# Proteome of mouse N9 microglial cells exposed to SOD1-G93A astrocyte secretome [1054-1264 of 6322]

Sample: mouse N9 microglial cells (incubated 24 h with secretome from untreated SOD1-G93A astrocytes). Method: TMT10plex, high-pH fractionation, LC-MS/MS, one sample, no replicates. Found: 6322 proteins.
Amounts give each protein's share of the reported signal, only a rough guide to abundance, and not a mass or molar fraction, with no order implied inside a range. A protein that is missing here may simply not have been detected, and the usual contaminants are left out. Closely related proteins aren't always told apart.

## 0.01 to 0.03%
AAMP Protein Aamp [J3QN89]
Abcb6 ATP-binding cassette sub-family B member 6 [Q9DC29]
Acat2 Acetyl-CoA acetyltransferase, cytosolic [Q8CAY6]
Acot9 Acyl-coenzyme A thioesterase 9, mitochondrial [Q9R0X4]
Acsf2 Medium-chain acyl-CoA ligase ACSF2, mitochondrial [Q8VCW8]
Ago2 Protein argonaute-2 [Q8CJG0]
Ahctf1 Protein ELYS [Q8CJF7]
Aifm2 Ferroptosis suppressor protein 1 [Q8BUE4]
ALCAM CD166 antigen [E9Q3Q6]
Aldoc Fructose-bisphosphate aldolase C [P05063]
Anapc1 Anaphase-promoting complex subunit 1 [P53995]
Anp32b Acidic leucine-rich nuclear phosphoprotein 32 family member B [Q9EST5]
Anxa11 Annexin A11 [P97384]
Ap1m1 AP-1 complex subunit mu-1 [P35585]
Apmap Adipocyte plasma membrane-associated protein [Q9D7N9]
Atp5f1e ATP synthase F(1) complex subunit epsilon, mitochondrial [P56382]
BCKDHA 2-oxoisovalerate dehydrogenase subunit alpha, mitochondrial [Q3U3J1]
Bin1 Myc box-dependent-interacting protein 1 [O08539]
Calu Calumenin [O35887]
Capn2 Calpain-2 catalytic subunit [O08529]
CBR1 Carbonyl reductase 1 [B2RXY7]
CD68 Macrosialin [A0A0R4J1C8]
Cip2a Protein C330027C09Rik [D3Z7B5]
CLASP2 CLIP-associating protein 2 [E9Q8N5]
CLPB Caseinolytic peptidase B protein homolog [Q3URM1]
Clybl Citramalyl-CoA lyase, mitochondrial [Q8R4N0]
Coa7 Cytochrome c oxidase assembly factor 7 [Q921H9]
Cops5 COP9 signalosome complex subunit 5 [O35864]
Crlf3 Cytokine receptor-like factor 3 [Q9Z2L7]
Ctcf Transcriptional repressor CTCF [Q61164]
CTNND1 Catenin delta-1 [E9Q8Z6]
Cul4b Cullin-4B [A2A432]
Cyb5b Cytochrome b5 type B [Q9CQX2]
Dars2 Aspartate--tRNA ligase, mitochondrial [Q8BIP0]
Ddx39a ATP-dependent RNA helicase DDX39A [Q8VDW0]
DDX3X ATP-dependent RNA helicase DDX3X [Q3TQX5]
Ddx42 ATP-dependent RNA helicase DDX42 [Q810A7]
Ddx6 Probable ATP-dependent RNA helicase DDX6 [P54823]
DMXL1 DmX-like protein 1 [F8WGX5]
Dnaja1 DnaJ homolog subfamily A member 1 [P63037]
Dnaja2 DnaJ homolog subfamily A member 2 [Q9QYJ0]
DNAJC2 DnaJ homolog subfamily C member 2 [E9Q9H2]
Dnajc9 DnaJ homolog subfamily C member 9 [Q91WN1]
Dnttip2 Deoxynucleotidyltransferase terminal-interacting protein 2 [Q8R2M2]
Dock11 Dedicator of cytokinesis protein 11 [A2AF47]
Dock5 Dedicator of cytokinesis protein 5 [B2RY04]
Dpysl2 Dihydropyrimidinase-related protein 2 [O08553]
EDC4 Enhancer of mRNA decapping 4, isoform CRA_b [G5E896]
EEF1D Elongation factor 1-delta [A0A0R4J1E2]
Eef1e1 Eukaryotic translation elongation factor 1 epsilon-1 [Q9D1M4]
Eif4b Eukaryotic translation initiation factor 4B [Q8BGD9]
EIF4G3 Eukaryotic translation initiation factor 4 gamma 3 [A0A0N4SVL0]
EIF5A Eukaryotic translation initiation factor 5A [A0A0A0MQM0]
EML4 Echinoderm microtubule-associated protein-like 4 [F8WJ93]
Erp44 Endoplasmic reticulum resident protein 44 [Q9D1Q6]
Exoc4 Exocyst complex component 4 [O35382]
Fkbp15 FK506-binding protein 15 [Q6P9Q6]
FN1 Fibronectin [A0A087WQW8]
Fscn1 Fascin [Q61553]
FXR1 Fragile X mental retardation syndrome-related protein 1 [A0A0G2JEP0]
Gapvd1 GTPase-activating protein and VPS9 domain-containing protein 1 [Q6PAR5]
GBF1 MKIAA0248 protein [Q6A099]
Gipc1 PDZ domain-containing protein GIPC1 [Q9Z0G0]
Gmds GDP-mannose 4,6 dehydratase [Q8K0C9]
Gspt1 Eukaryotic peptide chain release factor GTP-binding subunit ERF3A [Q8R050]
Gtf2b Transcription initiation factor IIB [P62915]
GTF3C1 General transcription factor 3C polypeptide 1 [A0A0U1RNK8]
H2ax Histone H2AX [P27661]
Heatr3 HEAT repeat-containing protein 3 [Q8BQM4]
Helb DNA helicase B [Q6NVF4]
Hells Lymphocyte-specific helicase [Q60848]
Hexb Beta-hexosaminidase subunit beta [P20060]
Hmgb2 High mobility group protein B2 [P30681]
HNRNPA1 Heterogeneous nuclear ribonucleoprotein A1 [Q5EBP8]
HNRNPD Heterogeneous nuclear ribonucleoprotein D, isoform CRA_b [G5E8G0]
Hsd17b12 Very-long-chain 3-oxoacyl-CoA reductase [O70503]
Hspa4l Heat shock 70 kDa protein 4L [P48722]
Htatsf1 17S U2 SnRNP complex component HTATSF1 [Q8BGC0]
Idh3g Isocitrate dehydrogenase [NAD] subunit gamma 1, mitochondrial [P70404]
IFI204 Interferon-activable protein 204 [P15092]
Il1rn Interleukin-1 receptor antagonist protein [P25085]
Itpr1 Inositol 1,4,5-trisphosphate-gated calcium channel ITPR1 [P11881]
Itpr3 Inositol 1,4,5-trisphosphate-gated calcium channel ITPR3 [P70227]
Khdrbs1 KH domain-containing, RNA-binding, signal transduction-associated protein 1 [Q60749]
KIDINS220 Protein Kidins220 [E9Q9B7]
Kif11 Kinesin-like protein KIF11 [Q6P9P6]
KIF13B Protein Kif13b [E9Q4K7]
KRR1 KRR1 small subunit processome component homolog [G3UZA0]
Lamp2 Lysosome-associated membrane glycoprotein 2 [P17047]
Lta4h Leukotriene A-4 hydrolase [P24527]
MAD2L1 MAD2 mitotic arrest deficient-like 1 (Yeast) [Q5HZH8]
Map3k4 Mitogen-activated protein kinase kinase kinase 4 [O08648]
Mat2b Methionine adenosyltransferase 2 subunit beta [Q99LB6]
Metap2 Methionine aminopeptidase 2 [O08663]
Mlh1 DNA mismatch repair protein Mlh1 [Q9JK91]
Mogs Mannosyl-oligosaccharide glucosidase [Q80UM7]
Mpeg1 Macrophage-expressed gene 1 protein [A1L314]
Mri1 Methylthioribose-1-phosphate isomerase [Q9CQT1]
Mrpl39 Large ribosomal subunit protein mL39 [Q9JKF7]
Msh6 DNA mismatch repair protein Msh6 [P54276]
Mthfd2 Bifunctional methylenetetrahydrofolate dehydrogenase/cyclohydrolase, mitochondrial [P18155]
Myef2 Myelin expression factor 2 [Q8C854]
Myl6 Myosin light polypeptide 6 [Q60605]
Myo9b Unconventional myosin-IXb [Q9QY06]
Napa Alpha-soluble NSF attachment protein [Q9DB05]
Ncaph Condensin complex subunit 2 [Q8C156]
Ndufa4 Cytochrome c oxidase subunit NDUFA4 [Q62425]
NDUFA9 NADH dehydrogenase [ubiquinone] 1 alpha subcomplex subunit 9, mitochondrial [A0A0R3P9C8]
NDUFAF1 Complex I intermediate-associated protein 30, mitochondrial [A0A0R4J081]
NECAP1 Adaptin ear-binding coat-associated protein 1 [Q0VB06]
Nisch Nischarin [Q80TM9]
NMRAL1 NmrA-like family domain-containing protein 1 [D3YU12]
Nmt1 Glycylpeptide N-tetradecanoyltransferase 1 [O70310]
NOL10 Nucleolar protein 10 [Q3TUB5]
Nol6 Nucleolar protein 6 [Q8R5K4]
Nploc4 Nuclear protein localization protein 4 homolog [P60670]
Nrdc Nardilysin [A2A9Q2]
Nudt5 ADP-sugar pyrophosphatase [Q9JKX6]
Nup88 Nuclear pore complex protein Nup88 [Q8CEC0]
Oas3 2'-5'-oligoadenylate synthase 3 [Q8VI93]
Parp12 Protein mono-ADP-ribosyltransferase PARP12 [Q8BZ20]
Pbdc1 Protein PBDC1 [Q9D0B6]
Pcyox1 Prenylcysteine oxidase 1 [Q9CQF9]
Pgp Glycerol-3-phosphate phosphatase [Q8CHP8]
Pitpna Phosphatidylinositol transfer protein alpha isoform [P53810]
Pkn1 Serine/threonine-protein kinase N1 [P70268]
PLCB4 Phosphoinositide phospholipase C [Q91UZ1]
Plin2 Perilipin-2 [P43883]
Plin3 Perilipin-3 [Q9DBG5]
Plod1 Procollagen-lysine,2-oxoglutarate 5-dioxygenase 1 [Q9R0E2]
Plod3 Multifunctional procollagen lysine hydroxylase and glycosyltransferase LH3 [Q9R0E1]
Pmpcb Mitochondrial-processing peptidase subunit beta [Q9CXT8]
Polr1a DNA-directed RNA polymerase I subunit RPA1 [O35134]
Polr1b DNA-directed RNA polymerase I subunit RPA2 [P70700]
POLR2E DNA-directed RNA polymerases I, II, and III subunit RPABC1 [Q3V214]
PPA1 Inorganic pyrophosphatase [Q4FK49]
Ppan Suppressor of SWI4 1 homolog [Q91YU8]
Ppid Peptidyl-prolyl cis-trans isomerase D [Q9CR16]
Ppox Protoporphyrinogen oxidase [P51175]
Ppp1r7 Protein phosphatase 1 regulatory subunit 7 [Q3UM45]
Ppwd1 Peptidylprolyl isomerase domain and WD repeat-containing protein 1 [Q8CEC6]
Prkcsh Glucosidase 2 subunit beta [O08795]
Prpf19 Pre-mRNA-processing factor 19 [Q99KP6]
PRPF4 PRP4 pre-mRNA processing factor 4 homolog (Yeast) [Q059T9]
Prpf40a Pre-mRNA-processing factor 40 homolog A [Q9R1C7]
PSMB3 Proteasome subunit beta type [Q545G0]
Psmb5 Proteasome subunit beta type-5 [O55234]
Psmb6 Proteasome subunit beta type-6 [Q60692]
PSMD8 26S proteasome non-ATPase regulatory subunit 8 [Q9CPS5]
Ptpn11 Tyrosine-protein phosphatase non-receptor type 11 [P35235]
Pus10 tRNA pseudouridine synthase Pus10 [Q9D3U0]
Qsox2 Sulfhydryl oxidase 2 [Q3TMX7]
RAB1A RAB1, member RAS oncogene family, isoform CRA_a [Q0PD67]
RAB1B RAB1B, member RAS oncogene family, isoform CRA_c [Q0PD66]
Ranbp3 Ran-binding protein 3 [Q9CT10]
Ripk1 Receptor-interacting serine/threonine-protein kinase 1 [Q60855]
Rnpep Aminopeptidase B [Q8VCT3]
Rpf2 Ribosome production factor 2 homolog [Q9JJ80]
Rpia Ribose-5-phosphate isomerase [P47968]
Rpl23 Large ribosomal subunit protein uL14 [P62830]
RPL23A Protein Rpl23a-ps3 [A0A140T8M7]
Rpl27 Large ribosomal subunit protein eL27 [P61358]
Rpl27a Large ribosomal subunit protein uL15 [P14115]
Rps26 Small ribosomal subunit protein eS26 [P62855]
Rps8 Small ribosomal subunit protein eS8 [P62242]
Sae1 SUMO-activating enzyme subunit 1 [Q9R1T2]
SBNO1 Protein strawberry notch homolog 1 [B2RRI2]
Scyl1 N-terminal kinase-like protein [Q9EQC5]
SEC23A Protein transport protein Sec23A [E9Q1S3]
Sec23b Protein transport protein Sec23B [Q9D662]
Senp3 Sentrin-specific protease 3 [Q9EP97]
SEPT2 Septin-2 [E9Q3V6]
Sf3b2 Splicing factor 3B subunit 2 [Q3UJB0]
Slc25a10 Mitochondrial dicarboxylate carrier [Q9QZD8]
Slc3a2 Amino acid transporter heavy chain SLC3A2 [P10852]
Smarcad1 SWI/SNF-related matrix-associated actin-dependent regulator of chromatin subfamily A containing DEAD/H box 1 [Q04692]
SMARCC2 SWI/SNF complex subunit SMARCC2 [Q3UID0]
Smpd4 Sphingomyelin phosphodiesterase 4 [Q6ZPR5]
Snrpd2 Small nuclear ribonucleoprotein Sm D2 [P62317]
Snx6 Sorting nexin-6 [Q6P8X1]
SNX8 Sorting nexin-8 [Q3U0I9]
SPR Sepiapterin reductase [Q91XH5]
SRSF10 Serine/arginine-rich-splicing factor 10 [Q3TFP0]
Stub1 E3 ubiquitin-protein ligase CHIP [Q9WUD1]
Sub1 Activated RNA polymerase II transcriptional coactivator p15 [P11031]
Suclg1 Succinate--CoA ligase [ADP/GDP-forming] subunit alpha, mitochondrial [Q9WUM5]
SYK Tyrosine-protein kinase [E9PWE9]
Tecpr1 Tectonin beta-propeller repeat-containing protein 1 [Q80VP0]
Thoc1 THO complex subunit 1 [Q8R3N6]
Tjp2 Tight junction protein 2 [Q9Z0U1]
TRIM25 E3 ubiquitin/ISG15 ligase TRIM25 [Q5SU71]
Trmt10c tRNA methyltransferase 10 homolog C [Q3UFY8]
Ttc27 Tetratricopeptide repeat protein 27 [Q8CD92]
Txnl1 Thioredoxin-like protein 1 [Q8CDN6]
U2AF1 MCG14259, isoform CRA_a [Q14C24]
Ube2o (E3-independent) E2 ubiquitin-conjugating enzyme UBE2O [Q6ZPJ3]
Ube4b Ubiquitin conjugation factor E4 B [Q9ES00]
Ufl1 E3 UFM1-protein ligase 1 [Q8CCJ3]
Uqcrc1 Cytochrome b-c1 complex subunit 1, mitochondrial [Q9CZ13]
UTP18 U3 small nucleolar RNA-associated protein 18 homolog [Q3U3Q3]
Vps11 Vacuolar protein sorting-associated protein 11 homolog [Q91W86]
Vps13a Intermembrane lipid transfer protein VPS13A [Q5H8C4]
Vps4b Vacuolar protein sorting-associated protein 4B [P46467]
Vps53 Vacuolar protein sorting-associated protein 53 homolog [Q8CCB4]
WDR11 Bromodomain and WD repeat domain containing 2, isoform CRA_a [G5E8J3]
WDR36 Protein Wdr36 [Q3TA68]
WDR82 MCG19514, isoform CRA_a [B2RXQ8]
Wnk1 Serine/threonine-protein kinase WNK1 [P83741]
Xab2 Pre-mRNA-splicing factor SYF1 [Q9DCD2]
XRCC6 X-ray repair cross-complementing protein 6 [A0A0R4J187]
Zpr1 Zinc finger protein ZPR1 [Q62384]